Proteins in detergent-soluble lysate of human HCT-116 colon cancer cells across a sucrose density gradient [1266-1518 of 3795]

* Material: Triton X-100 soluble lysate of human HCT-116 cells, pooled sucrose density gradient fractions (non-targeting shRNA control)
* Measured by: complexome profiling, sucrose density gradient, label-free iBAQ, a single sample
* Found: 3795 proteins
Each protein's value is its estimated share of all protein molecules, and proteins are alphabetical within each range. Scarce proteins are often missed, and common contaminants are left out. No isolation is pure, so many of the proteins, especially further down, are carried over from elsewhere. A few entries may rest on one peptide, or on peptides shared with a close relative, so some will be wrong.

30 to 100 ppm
gene	name
AAMDC	Mth938 domain-containing protein
ABCE1	ATP-binding cassette sub-family E member 1
ABHD11	sn-1-specific diacylglycerol lipase ABHD11
ABHD16A	Phosphatidylserine lipase ABHD16A
ADAM10	Disintegrin and metalloproteinase domain-containing protein 10
ADGRE5	Adhesion G protein-coupled receptor E5
ADK	Adenosine kinase
AGPAT2	1-acyl-sn-glycerol-3-phosphate acyltransferase beta
AK3	GTP:AMP phosphotransferase AK3, mitochondrial
ALDH18A1	Delta-1-pyrroline-5-carboxylate synthase
ALDH1B1	Aldehyde dehydrogenase X, mitochondrial
ALG1	Chitobiosyldiphosphodolichol beta-mannosyltransferase
ALYREF	THO complex subunit 4
ANXA4	Annexin A4
API5	Apoptosis inhibitor 5
ARCN1	Coatomer subunit delta
ARF5	ADP-ribosylation factor 5
ARFGEF2	Brefeldin A-inhibited guanine nucleotide-exchange protein 2
ARL5B	ADP-ribosylation factor-like protein 5B
ARMC1	Armadillo repeat-containing protein 1
ARMC10	Armadillo repeat-containing protein 10
ARPC5L	Actin-related protein 2/3 complex subunit 5-like protein
ATAD1	Outer mitochondrial transmembrane helix translocase
ATG3	Ubiquitin-like-conjugating enzyme ATG3
ATP5MPL	ATP synthase membrane subunit 6.8PL
ATRAID	All-trans retinoic acid-induced differentiation factor
B3GAT3	Galactosylgalactosylxylosylprotein 3-beta-glucuronosyltransferase
B4GALT5	Beta-1,4-galactosyltransferase 5
BCAM	Basal cell adhesion molecule
BOLA1	BolA-like protein 1
BOLA3	BolA-like protein 3
C11orf54	Ester hydrolase C11orf54
C11orf68	UPF0696 protein C11orf68
C16orf74	Uncharacterized protein C16orf74
CANT1	Soluble calcium-activated nucleotidase 1
CAP1	Adenylyl cyclase-associated protein 1
CAPN2	Calpain-2 catalytic subunit
CAVIN1	Caveolae-associated protein 1
CD2AP	CD2-associated protein
CD55	Complement decay-accelerating factor
CD63	CD63 antigen
CDK2AP1	Cyclin-dependent kinase 2-associated protein 1
CIRBP	Cold-inducible RNA-binding protein
CISD3	CDGSH iron-sulfur domain-containing protein 3, mitochondrial
CLPTM1L	Lipid scramblase CLPTM1L
CMPK1	UMP-CMP kinase
COPB1	Coatomer subunit beta
COQ3	Ubiquinone biosynthesis O-methyltransferase, mitochondrial
COQ5	2-methoxy-6-polyprenyl-1,4-benzoquinol methylase, mitochondrial
COX7C	Cytochrome c oxidase subunit 7C, mitochondrial
CPNE1	Copine-1
CRK	Adapter molecule crk
CSRP1	Cysteine and glycine-rich protein 1
CTNNB1	Catenin beta-1
CTSC	Dipeptidyl peptidase 1
CTTN	Src substrate cortactin
CYBA	Cytochrome b-245 light chain
CYBRD1	Plasma membrane ascorbate-dependent reductase CYBRD1
DCAKD	Dephospho-CoA kinase domain-containing protein
DCK	Deoxycytidine kinase
DCUN1D5	DCN1-like protein 5
DESI2	Deubiquitinase DESI2
DFFA	DNA fragmentation factor subunit alpha
DHRS7B	Dehydrogenase/reductase SDR family member 7B
DMAC1	Distal membrane-arm assembly complex protein 1
DNAJB11	DnaJ homolog subfamily B member 11
DNM1L	Dynamin-1-like protein
DSG2	Desmoglein-2
DTD1	D-aminoacyl-tRNA deacylase 1
EARS2	Probable glutamate--tRNA ligase, mitochondrial
ECH1	Delta(3,5)-Delta(2,4)-dienoyl-CoA isomerase, mitochondrial
EEA1	Early endosome antigen 1
EIF3I	Eukaryotic translation initiation factor 3 subunit I
EIF3K	Eukaryotic translation initiation factor 3 subunit K
EIF4B	Eukaryotic translation initiation factor 4B
ELOF1	Transcription elongation factor 1 homolog
ELOVL5	Elongation of very long chain fatty acids protein
EPB41L2	Band 4.1-like protein 2
ESYT2	Extended synaptotagmin-2
FAM114A1	Protein NOXP20
FAM69A	Protein FAM69A
FARSA	Phenylalanine--tRNA ligase alpha subunit
FECH	Ferrochelatase, mitochondrial
FIS1	Mitochondrial fission 1 protein
FLOT2	Flotillin-2
G3BP1	Ras GTPase-activating protein-binding protein 1
GLUD1	Glutamate dehydrogenase 1, mitochondrial
GMFB	Glia maturation factor beta
GNAI2	Guanine nucleotide-binding protein G(i) subunit alpha-2
GNAI3	Guanine nucleotide-binding protein G(i) subunit alpha-3
GNG10	Guanine nucleotide-binding protein G(I)/G(S)/G(O) subunit gamma-10
GNPNAT1	Glucosamine 6-phosphate N-acetyltransferase
GPAA1	GPI-anchor transamidase component GPAA1
GPAT3	Glycerol-3-phosphate acyltransferase 3
GSTK1	Glutathione S-transferase kappa 1
HACD2	Very-long-chain (3R)-3-hydroxyacyl-CoA dehydratase 2
HAX1	HCLS1-associated protein X-1
HCCS	Holocytochrome c-type synthase
HEATR1	HEAT repeat-containing protein 1
HEXB	Beta-hexosaminidase subunit beta
HK1	Hexokinase-1
HPF1	Histone PARylation factor 1
HSPA13	Heat shock 70 kDa protein 13
HSPBP1	Hsp70-binding protein 1
ICMT	Protein-S-isoprenylcysteine O-methyltransferase
IFI27L2	Family with sequence similarity 14, member A, isoform CRA_b
ILF2	Interleukin enhancer-binding factor 2
IMPA2	IMPA2 protein
IMPDH2	Inosine-5-monophosphate dehydrogenase 2
ITPR3	Inositol 1,4,5-trisphosphate-gated calcium channel ITPR3
KATNAL2	Katanin p60 ATPase-containing subunit A-like 2
KIF5B	Kinesin-1 heavy chain
LAMP2	Lysosome-associated membrane glycoprotein 2
LGALS8	Galectin-8
LHPP	Phospholysine phosphohistidine inorganic pyrophosphate phosphatase
LMNB1	Lamin-B1
LMNB2	Lamin-B2
LYN	Tyrosine-protein kinase Lyn
MAGOHB	Protein mago nashi homolog 2
MAP2K2	Dual specificity mitogen-activated protein kinase kinase 2
MAVS	Mitochondrial antiviral-signaling protein
MBLAC2	Acyl-coenzyme A thioesterase MBLAC2
MCMBP	Mini-chromosome maintenance complex-binding protein
MEMO1	Protein MEMO1
METAP2	Methionine aminopeptidase 2
MGAT2	Alpha-1,6-mannosyl-glycoprotein 2-beta-N-acetylglucosaminyltransferase
MMS19	MMS19 nucleotide excision repair protein homolog
MOCS2	Molybdopterin synthase sulfur carrier subunit
MT-ND4	NADH-ubiquinone oxidoreductase chain 4
MT2A	Metallothionein-2
MTERF3	Transcription termination factor 3, mitochondrial
MYBBP1A	Myb-binding protein 1A
MYL12A	Myosin regulatory light chain 12A
NANS	N-acetylneuraminate-9-phosphate synthase
NASP	Nuclear autoantigenic sperm protein
NCL	Nucleolin
NDUFA1	NADH dehydrogenase [ubiquinone] 1 alpha subcomplex subunit 1
NDUFB1	NADH dehydrogenase [ubiquinone] 1 beta subcomplex subunit 1
NDUFS3	NADH dehydrogenase [ubiquinone] iron-sulfur protein 3, mitochondrial
NPLOC4	Nuclear protein localization protein 4 homolog
NPM3	Nucleoplasmin-3
NSF	Vesicle-fusing ATPase
NT5DC1	5'-nucleotidase domain-containing protein 1
NUDCD2	NudC domain-containing protein 2
NUP43	Nucleoporin Nup43
ORMDL2	ORM1-like protein 2
OSBP	Oxysterol-binding protein 1
OXLD1	Oxidoreductase-like domain-containing protein 1
P4HA1	Prolyl 4-hydroxylase subunit alpha-1
PCK2	Phosphoenolpyruvate carboxykinase [GTP], mitochondrial
PCYOX1L	Prenylcysteine oxidase 1-like
PDCD6IP	Programmed cell death 6-interacting protein
PERP	p53 apoptosis effector related to PMP-22
PHF5A	PHD finger-like domain-containing protein 5A
PIR	Pirin
POLR1C	DNA-directed RNA polymerases I and III subunit RPAC1
PPAT	Amidophosphoribosyltransferase
PPIF	Peptidyl-prolyl cis-trans isomerase F, mitochondrial
PPIH	Peptidyl-prolyl cis-trans isomerase H
PREP	Prolyl endopeptidase
PRPS2	Ribose-phosphate pyrophosphokinase 2
PRR14L	Protein PRR14L
PSMA2	Proteasome subunit alpha type
PSMB3	Proteasome subunit beta type-3
PSMC5	26S proteasome regulatory subunit 8
PSMD14	26S proteasome non-ATPase regulatory subunit 14
PSMD5	26S proteasome non-ATPase regulatory subunit 5
PTDSS1	Phosphatidylserine synthase 1
RAB38	Ras-related protein Rab-38
RAB4A	Ras-related protein Rab-4A
RALB	Ras-related protein Ral-B
RAP1A	Ras-related protein Rap-1A
RBP7	Retinoid-binding protein 7
REEP4	Receptor expression-enhancing protein
REEP6	Receptor expression-enhancing protein 6
RELL1	RELT-like protein 1
RETSAT	All-trans-retinol 13,14-reductase
RNF5	E3 ubiquitin-protein ligase RNF5
RP2	Protein XRP2
RPL13	Large ribosomal subunit protein eL13
RPL35	Large ribosomal subunit protein uL29
RPL4	Large ribosomal subunit protein uL4
RPS8	Small ribosomal subunit protein eS8
RRAS2	Ras-related protein R-Ras2
SARNP	SAP domain-containing ribonucleoprotein
SCD5	Stearoyl-CoA desaturase 5
SEC11C	Signal peptidase complex catalytic subunit SEC11
SEC63	Translocation protein SEC63 homolog
SEPTIN9	Septin-9
SF1	Splicing factor 1
SF3B5	Splicing factor 3B subunit 5
SFN	14-3-3 protein sigma
SFXN3	Sideroflexin
SH3GLB1	Endophilin-B1
SLC11A2	Natural resistance-associated macrophage protein 2
SLC25A22	Mitochondrial glutamate carrier 1
SLC35F2	Solute carrier family 35 member F2
SLC39A6	Zinc transporter ZIP6
SLC39A9	Zinc transporter ZIP9
SLC9A6	Sodium/hydrogen exchanger
SNRPA	U1 small nuclear ribonucleoprotein A
SNRPA1	U2 small nuclear ribonucleoprotein A'
SNRPD2	Small nuclear ribonucleoprotein Sm D2
SRC	Proto-oncogene tyrosine-protein kinase Src
SRSF3	Serine/arginine-rich-splicing factor 3
SRSF5	Serine/arginine-rich splicing factor 5
ST14	Suppressor of tumorigenicity 14 protein
STAT1	Signal transducer and activator of transcription 1-alpha/beta
STAT3	Signal transducer and activator of transcription 3
STK24	Serine/threonine-protein kinase 24
STX12	Syntaxin-12
SYVN1	E3 ubiquitin-protein ligase synoviolin
TAMM41	Phosphatidate cytidylyltransferase, mitochondrial
TCERG1	Transcription elongation regulator 1
TFG	Protein TFG
TIMM8A	Mitochondrial import inner membrane translocase subunit Tim8 A
TMBIM6	Bax inhibitor 1
TMCO1	Calcium load-activated calcium channel
TMEM243	Transmembrane protein 243
TMEM65	Transmembrane protein 65
TNPO2	Transportin-2
TOMM7	Mitochondrial import receptor subunit TOM7 homolog
TP53I11	Tumor protein p53-inducible protein 11
TRIR	Telomerase RNA component interacting RNase
TSN	Translin
TSPAN18	Tetraspanin-18
TST	Thiosulfate sulfurtransferase
TTI1	TELO2-interacting protein 1 homolog
TTLL12	Tubulin--tyrosine ligase-like protein 12
TUBB4A	Tubulin beta-4A chain
TUSC2	Tumor suppressor candidate 2
UBA3	NEDD8-activating enzyme E1 catalytic subunit
UBE2T	Ubiquitin-conjugating enzyme E2 T
UBE2Z	Ubiquitin-conjugating enzyme E2 Z
UBL4A	Ubiquitin-like protein 4A
UCK2	Uridine-cytidine kinase 2
ULBP2	UL16-binding protein 2
UROD	Uroporphyrinogen decarboxylase
USP5	Ubiquitin carboxyl-terminal hydrolase 5
VASP	Vasodilator-stimulated phosphoprotein
VPS4A	Vacuolar protein sorting-associated protein 4A
VPS4B	Vacuolar protein sorting-associated protein 4B
WDYHV1	Protein N-terminal glutamine amidohydrolase
WLS	Protein wntless homolog
YRDC	Threonylcarbamoyl-AMP synthase
ZC3H15	Zinc finger CCCH domain-containing protein 15
ZYX	Zyxin

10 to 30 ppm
gene	protein
EIF3F	Eukaryotic translation initiation factor 3 subunit F
EIF5B	Eukaryotic translation initiation factor 5B
LMF2	Lipase maturation factor 2
NIPSNAP1	Protein NipSnap homolog 1
PEX16	Peroxisomal membrane protein PEX16
TM2D2	TM2 domain-containing protein 2